Title: Deoxyribonuclease TATDN1 (tatdn1) in Danio rerio

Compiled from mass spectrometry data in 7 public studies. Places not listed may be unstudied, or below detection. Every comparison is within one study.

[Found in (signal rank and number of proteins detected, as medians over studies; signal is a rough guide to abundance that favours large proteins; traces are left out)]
* retina	no. 900 of 1300 (1 study)
* liver	no. 2500 of 5200 (1 study)
* sperm	no. 2700 of 4700 (1 study)
* atrium	no. 3000 of 5300 (1 study)
* ventricle	no. 2900 of 5000 (1 study)
* embryo	no. 4300 of 7700 (1 study)
* PAC2 cells	no. 4000 of 6400 (1 study)
* larval trunk	no. 4200 of 6800 (1 study)